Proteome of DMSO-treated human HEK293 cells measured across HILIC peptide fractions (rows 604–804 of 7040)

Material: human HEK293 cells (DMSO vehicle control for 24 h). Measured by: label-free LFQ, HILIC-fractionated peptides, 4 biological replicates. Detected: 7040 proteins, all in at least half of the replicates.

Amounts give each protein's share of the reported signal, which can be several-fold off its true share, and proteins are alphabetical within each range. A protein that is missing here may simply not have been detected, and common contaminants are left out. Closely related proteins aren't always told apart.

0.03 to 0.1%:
- ABCE1, ATP-binding cassette sub-family E member 1
- ABRACL, Costars family protein ABRACL
- AIFM1, Apoptosis-inducing factor 1, mitochondrial
- ANKLE2, Ankyrin repeat and LEM domain-containing protein 2
- ATP5PB, ATP synthase peripheral stalk subunit b, mitochondrial
- BZW1, eIF5-mimic protein 2
- CCAR2, Cell cycle and apoptosis regulator protein 2
- CHCHD2/CHCHD2P9, Coiled-coil-helix-coiled-coil-helix domain-containing protein 2
- COPB2, Coatomer subunit beta'
- CSNK2A1/CSNK2A3, Casein kinase II subunit alpha
- DARS1, Aspartate--tRNA ligase, cytoplasmic
- DPYSL2, Dihydropyrimidinase-related protein 2
- EIF3E, Eukaryotic translation initiation factor 3 subunit E
- EIF3F, Eukaryotic translation initiation factor 3 subunit F
- GLS, Glutaminase kidney isoform, mitochondrial
- GNB2, Guanine nucleotide-binding protein G(I)/G(S)/G(T) subunit beta-2
- GYS1, Glycogen [starch] synthase, muscle
- HARS1, Histidine--tRNA ligase, cytoplasmic
- HMGN1, Non-histone chromosomal protein HMG-14
- HSD17B10, 3-hydroxyacyl-CoA dehydrogenase type-2
- IGF2BP3, Insulin-like growth factor 2 mRNA-binding protein 3
- IPO4, Importin-4
- IPO7, Importin-7
- MAP4, Microtubule-associated protein 4
- MAPK1, Mitogen-activated protein kinase 1
- METAP2, Methionine aminopeptidase 2
- MYL12B/MYL9, Myosin regulatory light chain 12B
- NARS1, Asparagine--tRNA ligase, cytoplasmic
- NAT10, RNA cytidine acetyltransferase
- NDUFA8, NADH dehydrogenase [ubiquinone] 1 alpha subcomplex subunit 8
- NOP58, Nucleolar protein 58
- NUDT21, Cleavage and polyadenylation specificity factor subunit 5
- PFAS, Phosphoribosylformylglycinamidine synthase
- PFKP, ATP-dependent 6-phosphofructokinase, platelet type
- POLA1, DNA polymerase alpha catalytic subunit
- PPM1G, Protein phosphatase 1G
- PPP1R14B, Protein phosphatase 1 regulatory subunit 14B
- PSMC4, 26S proteasome regulatory subunit 6B
- PSMD13, 26S proteasome non-ATPase regulatory subunit 13
- PTMS, Parathymosin
- RANBP3, Ran-binding protein 3
- SARS1, Serine--tRNA ligase, cytoplasmic
- SDHB, Succinate dehydrogenase [ubiquinone] iron-sulfur subunit, mitochondrial
- SEC61B, Protein transport protein Sec61 subunit beta
- SF3A3, Splicing factor 3A subunit 3
- SFXN1, Sideroflexin-1
- SLC3A2, Amino acid transporter heavy chain SLC3A2
- SMU1, WD40 repeat-containing protein SMU1
- SRP9, Signal recognition particle 9 kDa protein
- SRPRB, Signal recognition particle receptor subunit beta
- TFAM, Transcription factor A, mitochondrial
- THRAP3, Thyroid hormone receptor-associated protein 3
- TOMM20, Mitochondrial import receptor subunit TOM20 homolog
- TPT1, Translationally-controlled tumor protein
- UBTF, Nucleolar transcription factor 1
- UQCRC1, Cytochrome b-c1 complex subunit 1, mitochondrial

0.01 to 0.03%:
- ACO2, Aconitate hydratase, mitochondrial
- ACP1, Low molecular weight phosphotyrosine protein phosphatase
- ACTL6A, Actin-like protein 6A
- ACTR1A, Alpha-centractin
- ADH5, Alcohol dehydrogenase class-3
- AIMP1, Aminoacyl tRNA synthase complex-interacting multifunctional protein 1
- AKR1B1, Aldo-keto reductase family 1 member B1
- ANXA11, Annexin A11
- ANXA6, Annexin A6
- APEX1, DNA repair nuclease/redox regulator APEX1
- ARPC2, Actin-related protein 2/3 complex subunit 2
- ATAD3A, ATPase family AAA domain-containing protein 3A
- ATAD3B, ATPase family AAA domain-containing protein 3B
- ATP2A2, Sarcoplasmic/endoplasmic reticulum calcium ATPase 2
- BASP1, Brain acid soluble protein 1
- BAZ1A, Bromodomain adjacent to zinc finger domain protein 1A
- BLMH, Bleomycin hydrolase
- BSG, Basigin
- BZW2, eIF5-mimic protein 1
- CAPZA2, F-actin-capping protein subunit alpha-2
- CBR1, Carbonyl reductase [NADPH] 1
- CDC5L, Cell division cycle 5-like protein
- CDV3, Protein CDV3 homolog
- CHD4, Chromodomain-helicase-DNA-binding protein 4
- CIAPIN1, Anamorsin
- CKAP4, Cytoskeleton-associated protein 4
- CLNS1A, Methylosome subunit pICln
- CLTA, Clathrin light chain A
- CNN3, Calponin-3
- COPA, Coatomer subunit alpha
- COX5A, Cytochrome c oxidase subunit 5A, mitochondrial
- COX6B1, Cytochrome c oxidase subunit 6B1
- COX7A2, Cytochrome c oxidase subunit 7A2, mitochondrial
- CTSD, Cathepsin D
- CTTN, Src substrate cortactin
- DBI, Acyl-CoA-binding protein
- DCTN2, Dynactin subunit 2
- DCTPP1, dCTP pyrophosphatase 1
- DDOST, Dolichyl-diphosphooligosaccharide--protein glycosyltransferase 48 kDa subunit
- DNMT1, DNA (cytosine-5)-methyltransferase 1
- DNPH1, 5-hydroxymethyl-dUMP N-hydrolase
- DST, Dystonin
- DSTN, Destrin
- EDC4, Enhancer of mRNA-decapping protein 4
- EDF1, Endothelial differentiation-related factor 1
- EIF3K, Eukaryotic translation initiation factor 3 subunit K
- EIF4A2, Eukaryotic initiation factor 4A-II
- EIF4G2, Eukaryotic translation initiation factor 4 gamma 2
- ELAC2, Zinc phosphodiesterase ELAC protein 2
- ELOC, Elongin-C
- ERP29, Endoplasmic reticulum resident protein 29
- ESRP2, Epithelial splicing regulatory protein 2
- ESYT1, Extended synaptotagmin-1
- FARSB, Phenylalanine--tRNA ligase beta subunit
- GATD3, Glutamine amidotransferase-like class 1 domain-containing protein 3, mitochondrial
- GSPT1, Eukaryotic peptide chain release factor GTP-binding subunit ERF3A
- H2AC6, Histone H2A type 1-C
- HADHA, Trifunctional enzyme subunit alpha, mitochondrial
- HDAC1, Histone deacetylase 1
- HDLBP, Vigilin
- HP1BP3, Heterochromatin protein 1-binding protein 3
- HSD17B12, Very-long-chain 3-oxoacyl-CoA reductase
- HSPH1, Heat shock protein 105 kDa
- IARS2, Isoleucine--tRNA ligase, mitochondrial
- LAMP1, Lysosome-associated membrane glycoprotein 1
- LAP3, Cytosol aminopeptidase
- LARS1, Leucine--tRNA ligase, cytoplasmic
- LGALS3BP, Galectin-3-binding protein
- LMNB2, Lamin-B2
- LUC7L2, Putative RNA-binding protein Luc7-like 2
- LUC7L3, Luc7-like protein 3
- MAGOHB, Protein mago nashi homolog 2
- MAPRE1, Microtubule-associated protein RP/EB family member 1
- MARCKS, Myristoylated alanine-rich C-kinase substrate
- MDC1, Mediator of DNA damage checkpoint protein 1
- MRPL12, Large ribosomal subunit protein bL12m
- MRPS27, Small ribosomal subunit protein mS27
- MSH2, DNA mismatch repair protein Msh2
- MSH6, DNA mismatch repair protein Msh6
- MSN, Moesin
- MTCH2, Mitochondrial carrier homolog 2
- MYDGF, Myeloid-derived growth factor
- MYO1C, Unconventional myosin-Ic
- NAA10, N-alpha-acetyltransferase 10
- NDUFA4, Cytochrome c oxidase subunit NDUFA4
- NOP56, Nucleolar protein 56
- NUMA1, Nuclear mitotic apparatus protein 1
- NUP62, Nuclear pore glycoprotein p62
- NUTF2, Nuclear transport factor 2
- PAK2, Serine/threonine-protein kinase PAK 2
- PDCD11, Protein RRP5 homolog
- PFDN1, Prefoldin subunit 1
- PGAM5, Serine/threonine-protein phosphatase PGAM5, mitochondrial
- PGM2, Phosphopentomutase
- PNP, Purine nucleoside phosphorylase
- PPP1CB, Serine/threonine-protein phosphatase PP1-beta catalytic subunit
- PPP5C, Serine/threonine-protein phosphatase 5
- PRPF8, Pre-mRNA-processing-splicing factor 8
- PRPS2, Ribose-phosphate pyrophosphokinase 2
- PSMA2, Proteasome subunit alpha type-2
- PSMA3, Proteasome subunit alpha type-3
- PSMA6, Proteasome subunit alpha type-6
- PSMB1, Proteasome subunit beta type-1
- PSMC2, 26S proteasome regulatory subunit 7
- PSMC6, 26S proteasome regulatory subunit 10B
- PSMD12, 26S proteasome non-ATPase regulatory subunit 12
- PSMD3, 26S proteasome non-ATPase regulatory subunit 3
- RAB7A, Ras-related protein Rab-7a
- RALY, RNA-binding protein Raly
- RBM39, RNA-binding protein 39
- RCC1, Regulator of chromosome condensation
- RMDN2, Regulator of microtubule dynamics protein 2
- RPA1, Replication protein A 70 kDa DNA-binding subunit
- RPL37, Large ribosomal subunit protein eL37
- RPN2, Dolichyl-diphosphooligosaccharide--protein glycosyltransferase subunit 2
- RPS15, Small ribosomal subunit protein uS19
- SAE1, SUMO-activating enzyme subunit 1
- SAR1A, Small COPII coat GTPase SAR1A
- SCYL1, N-terminal kinase-like protein
- SDHA, Succinate dehydrogenase [ubiquinone] flavoprotein subunit, mitochondrial
- SEPTIN11, Septin-11
- SEPTIN2, Septin-2
- SGTA, Small glutamine-rich tetratricopeptide repeat-containing protein alpha
- SMC3, Structural maintenance of chromosomes protein 3
- SNRPE, Small nuclear ribonucleoprotein E
- SOD2, Superoxide dismutase [Mn], mitochondrial
- SRCAP, Helicase SRCAP
- SRPK1, SRSF protein kinase 1
- SRRM2, Serine/arginine repetitive matrix protein 2
- STUB1, E3 ubiquitin-protein ligase CHIP
- SUGT1, Protein SGT1 homolog
- SUMO1, Small ubiquitin-related modifier 1
- SUN2, SUN domain-containing protein 2
- SYAP1, Synapse-associated protein 1
- SYNE1, Nesprin-1
- TFRC, Transferrin receptor protein 1
- TIMM44, Mitochondrial import inner membrane translocase subunit TIM44
- TIMM50, Mitochondrial import inner membrane translocase subunit TIM50
- TNPO1, Transportin-1
- TPD52L2, Tumor protein D54
- TTC1, Tetratricopeptide repeat protein 1
- TXNL1, Thioredoxin-like protein 1
- UBE2S, Ubiquitin-conjugating enzyme E2 S
- USP9X, Ubiquitin carboxyl-terminal hydrolase 9X
- XPO1, Exportin-1